Slc25a45, Solute carrier family 25 member 45, Rattus norvegicus [D3ZL04]

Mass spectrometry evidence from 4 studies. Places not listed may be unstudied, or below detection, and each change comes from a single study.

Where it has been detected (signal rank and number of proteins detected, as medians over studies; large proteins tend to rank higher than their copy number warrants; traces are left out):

* kidney tubules; no. 610 of 5900 (1 study)
* glomerulus; no. 1000 of 6200 (1 study)
* kidney; no. 1400 of 7600 (2 studies, 1200 to 1600)
* heart; no. 4200 of 6700 (1 study)